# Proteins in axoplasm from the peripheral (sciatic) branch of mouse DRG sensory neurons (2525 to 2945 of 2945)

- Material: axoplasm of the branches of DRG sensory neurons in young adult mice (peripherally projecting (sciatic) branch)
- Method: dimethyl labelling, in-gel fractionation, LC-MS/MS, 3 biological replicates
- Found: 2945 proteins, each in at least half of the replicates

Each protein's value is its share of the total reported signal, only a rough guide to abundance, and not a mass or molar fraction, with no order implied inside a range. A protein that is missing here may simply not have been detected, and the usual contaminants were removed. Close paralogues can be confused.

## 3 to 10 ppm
Id	Name
Acp1	Low molecular weight phosphotyrosine protein phosphatase
Acsl1	Long-chain-fatty-acid--CoA ligase 1
Add1	Alpha-adducin
Afap1l2	Actin filament-associated protein 1-like 2
Alkbh3	Alpha-ketoglutarate-dependent dioxygenase alkB homolog 3
Ang	Angiogenin
Apobec2	C->U-editing enzyme APOBEC-2
Arfip1	Arfaptin-1
Arhgap5	Rho GTPase-activating protein 5
Atp5f1c	ATP synthase F(1) complex subunit gamma, mitochondrial
Brsk1	Serine/threonine-protein kinase BRSK1
Cad	Multifunctional protein CAD
Casp8	Caspase-8
Ccdc9	Coiled-coil domain-containing protein 9
Cdc34	Ubiquitin-conjugating enzyme E2 R1
Cfap20	Cilia- and flagella-associated protein 20
Chmp6	Charged multivesicular body protein 6
Chmp7	Charged multivesicular body protein 7
Clic5	Chloride intracellular channel protein 5
Cmtm6	CKLF-like MARVEL transmembrane domain-containing protein 6
Commd7	COMM domain-containing protein 7
Cox6b1	Cytochrome c oxidase subunit 6B1
Csdc2	Cold shock domain-containing protein C2
Csnk1a1	Casein kinase I isoform alpha
Ctnnbl1	Beta-catenin-like protein 1
Dcaf8	DDB1- and CUL4-associated factor 8
Ddhd2	Triacylglycerol hydrolase DDHD2
Dlg1	Disks large homolog 1
Dnajc5	DnaJ homolog subfamily C member 5
Dst	Dystonin
Ecm1	Extracellular matrix protein 1
Egfr	Epidermal growth factor receptor
Elmo2	Engulfment and cell motility protein 2
ENSMUSP00000021497	
ENSMUSP00000024946	
ENSMUSP00000053553	
ENSMUSP00000060761	
ENSMUSP00000061474	
ENSMUSP00000086167	
ENSMUSP00000100168	
ENSMUSP00000108131	
ENSMUSP00000110460	
ENSMUSP00000117229	
ENSMUSP00000132022	
ENSMUSP00000134322	
ENSMUSP00000134471	
ENSMUSP00000139355	
Fggy	FGGY carbohydrate kinase domain-containing protein
Gid8	Glucose-induced degradation protein 8 homolog
Gm2a	Ganglioside GM2 activator
Golim4	Golgi integral membrane protein 4
Grcc10	Protein C10
Hsd17b7	3-keto-steroid reductase/17-beta-hydroxysteroid dehydrogenase 7
Hyou1	Hypoxia up-regulated protein 1
Itsn1	Intersectin-1
Josd2	Josephin-2
Kifap3	Kinesin-associated protein 3
Lamc3	Laminin subunit gamma-3
Lgals9	Galectin-9
Lhpp	Phospholysine phosphohistidine inorganic pyrophosphate phosphatase
Msi2	RNA-binding protein Musashi homolog 2
Mvb12b	Multivesicular body subunit 12B
Mybbp1a	Myb-binding protein 1A
Nln	Neurolysin, mitochondrial
Pcmtd1	Protein-L-isoaspartate O-methyltransferase domain-containing protein 1
Pglyrp1	Peptidoglycan recognition protein 1
Phb1	Prohibitin 1
Plekho2	Pleckstrin homology domain-containing family O member 2
Pltp	Phospholipid transfer protein
Ppp1r18	Phostensin
Ppp1r8	Nuclear inhibitor of protein phosphatase 1
Prkag2	5'-AMP-activated protein kinase subunit gamma-2
Prxl2a	Peroxiredoxin-like 2A
Psmd10	26S proteasome non-ATPase regulatory subunit 10
Rab3gap1	Rab3 GTPase-activating protein catalytic subunit
Rcsd1	CapZ-interacting protein
Reep1	Receptor expression-enhancing protein 1
Rnd3	Rho-related GTP-binding protein RhoE
Sacm1l	Phosphatidylinositol-3-phosphatase SAC1
Safb	Scaffold attachment factor B1
Sepsecs	O-phosphoseryl-tRNA(Sec) selenium transferase
Sf3b5	Splicing factor 3B subunit 5
Smc1b	Structural maintenance of chromosomes protein 1B
Snx15	Sorting nexin-15
Spag7	Sperm-associated antigen 7
Sphk2	Sphingosine kinase 2
Stk4	Serine/threonine-protein kinase 4
Suclg1	Succinate--CoA ligase [ADP/GDP-forming] subunit alpha, mitochondrial
Taok3	Serine/threonine-protein kinase TAO3
Tcerg1	Transcription elongation regulator 1
Tubgcp4	Gamma-tubulin complex component 4
U2af1	Splicing factor U2AF 35 kDa subunit
Uba7	Ubiquitin-like modifier-activating enzyme 7
Ubash3b	Ubiquitin-associated and SH3 domain-containing protein B
Ube2b	Ubiquitin-conjugating enzyme E2 B
Ube2f	NEDD8-conjugating enzyme UBE2F
Unc119	Protein unc-119 homolog A
Uqcrc1	Cytochrome b-c1 complex subunit 1, mitochondrial
Urm1	Ubiquitin-related modifier 1
Vapa	Vesicle-associated membrane protein-associated protein A
Vps37c	Vacuolar protein sorting-associated protein 37C
Wdr7	WD repeat-containing protein 7
Xpot	Exportin-T
Zfand1	AN1-type zinc finger protein 1
Zyg11b	Protein zyg-11 homolog B

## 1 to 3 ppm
Id	Description
Aagab	Alpha- and gamma-adaptin-binding protein p34
Abcf1	ATP-binding cassette sub-family F member 1
Abhd12	Lysophosphatidylserine lipase ABHD12
Acads	Short-chain specific acyl-CoA dehydrogenase, mitochondrial
Acan	Aggrecan core protein
Acot13	Acyl-coenzyme A thioesterase 13
Actl6a	Actin-like protein 6A
Adam11	Disintegrin and metalloproteinase domain-containing protein 11
Adam22	Disintegrin and metalloproteinase domain-containing protein 22
Ak5	Adenylate kinase isoenzyme 5
Alkbh6	Probable RNA/DNA demethylase ALKBH6
Ampd3	AMP deaminase 3
Amz2	Archaemetzincin-2
Apoc1	Apolipoprotein C-I
Arfip2	Arfaptin-2
Arglu1	Arginine and glutamate-rich protein 1
Arhgap24	Rho GTPase-activating protein 24
Arhgap26	Rho GTPase-activating protein 26
Arhgef1	Rho guanine nucleotide exchange factor 1
Armcx2	Armadillo repeat-containing X-linked protein 2
Armt1	Damage-control phosphatase ARMT1
Asb6	Ankyrin repeat and SOCS box protein 6
Avl9	Late secretory pathway protein AVL9 homolog
Bicd2	Protein bicaudal D homolog 2
Bsdc1	BSD domain-containing protein 1
Cabp1	Calcium-binding protein 1
Casp1	Caspase-1
Cbx5	Chromobox protein homolog 5
Ccar1	Cell division cycle and apoptosis regulator protein 1
Cd59a	CD59A glycoprotein
Cdh5	Cadherin-5
Cend1	Cell cycle exit and neuronal differentiation protein 1
Cfap410	Cilia- and flagella-associated protein 410
Chlsn	Cholesin
Cmtr1	Cap-specific mRNA (nucleoside-2'-O-)-methyltransferase 1
Cog4	Conserved oligomeric Golgi complex subunit 4
Coro2b	Coronin-2B
Cpeb3	Cytoplasmic polyadenylation element-binding protein 3
Crabp2	Cellular retinoic acid-binding protein 2
Crat	Carnitine O-acetyltransferase
Crtc3	CREB-regulated transcription coactivator 3
Crybb1	Beta-crystallin B1
Crym	Ketimine reductase mu-crystallin
Ctps1	CTP synthase 1
Cwc15	Spliceosome-associated protein CWC15 homolog
Cyb5r2	NADH-cytochrome b5 reductase 2
Dgkh	Diacylglycerol kinase eta
Dhfr	Dihydrofolate reductase
Dhx15	ATP-dependent RNA helicase DHX15
Dlg2	Disks large homolog 2
Dnajb6	DnaJ homolog subfamily B member 6
Eif2ak2	Interferon-induced, double-stranded RNA-activated protein kinase
ENSMUSP00000019911	
ENSMUSP00000021018	
ENSMUSP00000021929	
ENSMUSP00000021993	
ENSMUSP00000031653	
ENSMUSP00000033734	
ENSMUSP00000035610	
ENSMUSP00000042746	
ENSMUSP00000043123	
ENSMUSP00000061402	
ENSMUSP00000064699	
ENSMUSP00000075950	
ENSMUSP00000079239	
ENSMUSP00000089781	
ENSMUSP00000090632	
ENSMUSP00000097156	
ENSMUSP00000099890	
ENSMUSP00000103445	
ENSMUSP00000105179	
ENSMUSP00000109795	
ENSMUSP00000111498	
ENSMUSP00000112826	
ENSMUSP00000113377	
ENSMUSP00000113802	
ENSMUSP00000117946	
ENSMUSP00000120071	
ENSMUSP00000121107	
ENSMUSP00000128439	
ENSMUSP00000129974	
ENSMUSP00000132488	
ENSMUSP00000133438	
ENSMUSP00000141608	
Ephb2	Ephrin type-B receptor 2
Erbb3	Receptor tyrosine-protein kinase erbB-3
Erlin2	Erlin-2
Exoc5	Exocyst complex component 5
Exoc6b	Exocyst complex component 6B
Fam169a	Soluble lamin-associated protein of 75 kDa
Fam98a	Protein FAM98A
Fap	Prolyl endopeptidase FAP
Fbl	rRNA 2'-O-methyltransferase fibrillarin
Fbln1	Fibulin-1
Fbxo42	F-box only protein 42
Ferry3	FERRY endosomal RAB5 effector complex subunit 3
Fgf2	Fibroblast growth factor 2
Fn3k	Fructosamine-3-kinase
Fyn	Tyrosine-protein kinase Fyn
Gas2	Growth arrest-specific protein 2
Gatd3	Glutamine amidotransferase-like class 1 domain-containing protein 3, mitochondrial
Gdpgp1	GDP-D-glucose phosphorylase 1
Gfra2	GDNF family receptor alpha-2
Ggact	Gamma-glutamylaminecyclotransferase
Ggt5	Glutathione hydrolase 5 proenzyme
Gjc3	Gap junction gamma-3 protein
Gnb4	Guanine nucleotide-binding protein subunit beta-4
Gne	Bifunctional UDP-N-acetylglucosamine 2-epimerase/N-acetylmannosamine kinase
Gpx7	Glutathione peroxidase 7
Gsdme	Gasdermin-E
Gskip	GSK3B-interacting protein
Gstm4	Glutathione S-transferase Mu 4
Hadha	Trifunctional enzyme subunit alpha, mitochondrial
Hapln1	Hyaluronan and proteoglycan link protein 1
Hddc2	5'-deoxynucleotidase HDDC2
Hdgfl2	Hepatoma-derived growth factor-related protein 2
Hpf1	Histone PARylation factor 1
Ilkap	Integrin-linked kinase-associated serine/threonine phosphatase 2C
Ivd	Isovaleryl-CoA dehydrogenase, mitochondrial
Ivns1abp	Influenza virus NS1A-binding protein homolog
Jchain	Immunoglobulin J chain
Jpt2	Jupiter microtubule associated homolog 2
Jup	Junction plakoglobin
Kank2	KN motif and ankyrin repeat domain-containing protein 2
Katnb1	Katanin p80 WD40 repeat-containing subunit B1
Kyat3	Kynurenine--oxoglutarate transaminase 3
Leo1	RNA polymerase-associated protein LEO1
Limd2	LIM domain-containing protein 2
Limk1	LIM domain kinase 1
Lman1	Protein ERGIC-53
Lrrc59	Leucine-rich repeat-containing protein 59
Ltn1	E3 ubiquitin-protein ligase listerin
Map2	Microtubule-associated protein 2
Marcksl1	MARCKS-related protein
Mbl2	Mannose-binding protein C
Mblac1	Metallo-beta-lactamase domain-containing protein 1
Mdk	Midkine
Mid1ip1	Mid1-interacting protein 1
Mob3a	MOB kinase activator 3A
Mrc2	C-type mannose receptor 2
Mt1	Metallothionein-1
Mt2	Metallothionein-2
Mt3	Metallothionein-3
Mtmr7	Phosphatidylinositol-3-phosphate phosphatase MTMR7
Mvb12a	Multivesicular body subunit 12A
Mxra8	Matrix remodeling-associated protein 8
Myl9	Myosin regulatory light polypeptide 9
Naa30	N-alpha-acetyltransferase 30
Nf2	Merlin
Nrp1	Neuropilin-1
Nsdhl	Sterol-4-alpha-carboxylate 3-dehydrogenase, decarboxylating
Nup35	Nucleoporin NUP35
Oat	Ornithine aminotransferase, mitochondrial
Ophn1	Oligophrenin-1
Otulin	Ubiquitin thioesterase otulin
Pank2	Pantothenate kinase 2, mitochondrial
Pdlim2	PDZ and LIM domain protein 2
Pdzd11	PDZ domain-containing protein 11
Pex5	Peroxisomal targeting signal 1 receptor
Phb2	Prohibitin-2
Pik3c3	Phosphatidylinositol 3-kinase catalytic subunit type 3
Pik3r1	Phosphatidylinositol 3-kinase regulatory subunit alpha
Plrg1	Pleiotropic regulator 1
Plscr3	Phospholipid scramblase 3
Polr2e	DNA-directed RNA polymerases I, II, and III subunit RPABC1
Polr2g	DNA-directed RNA polymerase II subunit RPB7
Ppcdc	Phosphopantothenoylcysteine decarboxylase
Ppil3	Peptidyl-prolyl cis-trans isomerase-like 3
Ppip5k2	Inositol hexakisphosphate and diphosphoinositol-pentakisphosphate kinase 2
Prkcd	Protein kinase C delta type
Prmt3	Protein arginine N-methyltransferase 3
Prrc2a	Protein PRRC2A
Psip1	PC4 and SFRS1-interacting protein
Ptbp3	Polypyrimidine tract-binding protein 3
Ptpn6	Tyrosine-protein phosphatase non-receptor type 6
Ptprf	Receptor-type tyrosine-protein phosphatase F
Ptrhd1	Putative peptidyl-tRNA hydrolase PTRHD1
Pum2	Pumilio homolog 2
Q8C5K5	Uncharacterized protein CXorf38 homolog
R3hcc1	R3H and coiled-coil domain-containing protein 1
Rab3a	Ras-related protein Rab-3A
Rab9a	Ras-related protein Rab-9A
Rad21	Double-strand-break repair protein rad21 homolog
Rap1gap2	Rap1 GTPase-activating protein 2
Rasa3	Ras GTPase-activating protein 3
Rassf4	Ras association domain-containing protein 4
Rbm12	RNA-binding protein 12
Rdh11	Retinol dehydrogenase 11
Rigi	Antiviral innate immune response receptor RIG-I
Rimoc1	RAB7A-interacting MON1-CCZ1 complex subunit 1
Rnf7	RING-box protein 2
Rpl38	Large ribosomal subunit protein eL38
Rprd1a	Regulation of nuclear pre-mRNA domain-containing protein 1A
Rrm2b	Ribonucleoside-diphosphate reductase subunit M2 B
Rtf2	Replication termination factor 2
Rufy1	RUN and FYVE domain-containing protein 1
Saa1	Serum amyloid A-1 protein
Sarm1	NAD(+) hydrolase SARM1
Sec22b	Vesicle-trafficking protein SEC22b
Sec23b	Protein transport protein Sec23B
Selenow	Selenoprotein W
Sh3bp1	SH3 domain-binding protein 1
Shfl	Shiftless antiviral inhibitor of ribosomal frameshifting protein homolog
Sirt5	NAD-dependent protein deacylase sirtuin-5, mitochondrial
Slc7a5	Large neutral amino acids transporter small subunit 1
Snrnp40	U5 small nuclear ribonucleoprotein 40 kDa protein
Snx16	Sorting nexin-16
Snx30	Sorting nexin-30
Sp3	Transcription factor Sp3
Spint1	Kunitz-type protease inhibitor 1
Spp1	Osteopontin
Srsf6	Serine/arginine-rich splicing factor 6
Ssu72	RNA polymerase II subunit A C-terminal domain phosphatase SSU72
Stard5	StAR-related lipid transfer protein 5
Steep1	STING ER exit protein
Strn	Striatin
Stx1a	Syntaxin-1A
Stxbp3	Syntaxin-binding protein 3
Syap1	Synapse-associated protein 1
Tars3	Threonine--tRNA ligase 2, cytoplasmic
Tcn2	Transcobalamin-2
Tfcp2	Alpha-globin transcription factor CP2
Tfrc	Transferrin receptor protein 1
Thg1l	Probable tRNA(His) guanylyltransferase
Tmem43	Transmembrane protein 43
Tnr	Tenascin-R
Trim36	E3 ubiquitin-protein ligase Trim36
Trip6	Thyroid receptor-interacting protein 6
Tsc22d4	TSC22 domain family protein 4
Tspan15	Tetraspanin-15
Tspan8	Tetraspanin-8
Tubg1/Tubg2	Tubulin gamma-1 chain
Tulp3	Tubby-related protein 3
Txndc12	Thioredoxin domain-containing protein 12
Ubac1	Ubiquitin-associated domain-containing protein 1
Ube2l6	Ubiquitin/ISG15-conjugating enzyme E2 L6
Ubr1	E3 ubiquitin-protein ligase UBR1
Ubtd2/Ubtd1	Ubiquitin domain-containing protein 2
Ugt8	2-hydroxyacylsphingosine 1-beta-galactosyltransferase
Unc45a	Protein unc-45 homolog A
Uqcrc2	Cytochrome b-c1 complex subunit 2, mitochondrial
Vps37b	Vacuolar protein sorting-associated protein 37B
Vrk1	Serine/threonine-protein kinase VRK1
Wasf1	Actin-binding protein WASF1
Washc2	WASH complex subunit 2
Washc5	WASH complex subunit 5
Wdr26	WD repeat-containing protein 26
Wdr5	WD repeat-containing protein 5
Yaf2	YY1-associated factor 2
Zer1	Protein zer-1 homolog
Znf428	Zinc finger protein 428

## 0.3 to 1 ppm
Gene or accession	Description
Arrdc1	Arrestin domain-containing protein 1
Cbr4	3-oxoacyl-[acyl-carrier-protein] reductase
Cdk14	Cyclin-dependent kinase 14
Cryzl2	Quinone oxidoreductase-like protein 2
Cstf1	Cleavage stimulation factor subunit 1
Cul4a	Cullin-4A
ENSMUSP00000005015	
ENSMUSP00000029440	
ENSMUSP00000034499	
ENSMUSP00000041750	
ENSMUSP00000045603	
ENSMUSP00000108303	
ENSMUSP00000111963	
ENSMUSP00000129738	
ENSMUSP00000142056	
Exosc8	Exosome complex component RRP43
F12	Coagulation factor XII
Frg1	Protein FRG1
Fstl1	Follistatin-related protein 1
Gatm	Glycine amidinotransferase, mitochondrial
Hdac1	Histone deacetylase 1
Ifrd1	Interferon-related developmental regulator 1
Iqsec1	IQ motif and SEC7 domain-containing protein 1
Isoc2a	Isochorismatase domain-containing protein 2A
Mydgf	Myeloid-derived growth factor
Naa10	N-alpha-acetyltransferase 10
Nosip	Nitric oxide synthase-interacting protein
Ntn4	Netrin-4
P33monox	Putative monooxygenase p33MONOX
Pawr	PRKC apoptosis WT1 regulator protein
Pik3r4	Phosphoinositide 3-kinase regulatory subunit 4
Plekha7	Pleckstrin homology domain-containing family A member 7
Ppp1r1c	Protein phosphatase 1 regulatory subunit 1C
Ptgds	Prostaglandin-H2 D-isomerase
Rabl6	Rab-like protein 6
Rnf2/Ring1	E3 ubiquitin-protein ligase RING2
Rpl37	Large ribosomal subunit protein eL37
Saa2	Serum amyloid A-2 protein
Scamp1	Secretory carrier-associated membrane protein 1
Seh1l	Nucleoporin SEH1
Serf2	Small EDRK-rich factor 2
Sh2b1	SH2B adapter protein 1
Slain2	SLAIN motif-containing protein 2
Smu1	WD40 repeat-containing protein SMU1
Sp1	Transcription factor Sp1
Ssr1	Translocon-associated protein subunit alpha
Stag2	Cohesin subunit SA-2
Stk16	Serine/threonine-protein kinase 16
Stom	Stomatin
Sync	Syncoilin
Them6	Protein THEM6
Thoc3	THO complex subunit 3
Triobp	TRIO and F-actin-binding protein
Ythdf1	YTH domain-containing family protein 1
Yy1	Transcriptional repressor protein YY1
Zfp91	E3 ubiquitin-protein ligase ZFP91
Znf24	Zinc finger protein 24

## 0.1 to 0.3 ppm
Id	Protein
Agpat3	1-acyl-sn-glycerol-3-phosphate acyltransferase gamma
Ccdc102a	Coiled-coil domain-containing protein 102A
Dnajc17	DnaJ homolog subfamily C member 17
ENSMUSP00000076019	
Kti12	Protein KTI12 homolog
Llgl1	Lethal(2) giant larvae protein homolog 1
Rassf5	Ras association domain-containing protein 5

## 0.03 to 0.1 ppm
Gene	Description
Cep41	Centrosomal protein of 41 kDa